# Pseudomonas putida curA – NADPH-dependent curcumin/dihydrocurcumin reductase

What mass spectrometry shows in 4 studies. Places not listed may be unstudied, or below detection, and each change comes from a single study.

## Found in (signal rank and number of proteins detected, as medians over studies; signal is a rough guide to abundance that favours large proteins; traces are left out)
• cultured cells: rank 1100 of 2000 (3 studies, 960 to 1100)

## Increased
• isoprenol vs no isoprenol, in Pseudomonas putida KT2440 strain HGL0496 cultured in M9 glucose medium: 2.5× (n=3)
• isoprenol vs no isoprenol, in Pseudomonas putida KT2440 strain HGL0500 cultured in M9 glucose medium: 2.3× (n=3)
• isoprenol vs no isoprenol, in Pseudomonas putida KT2440 strain HGL0638 cultured in M9 glucose medium: 2.1× (n=3)
• isoprenol vs no isoprenol, in Pseudomonas putida KT2440 strain HGL0640 cultured in M9 glucose medium: 1.6× (n=3)

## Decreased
• CRISPRi PP_0751+PP_4191 vs control strain, in Pseudomonas putida KT2440 CRISPRi strains engineered for isoprenol production: 2.2× (n=3)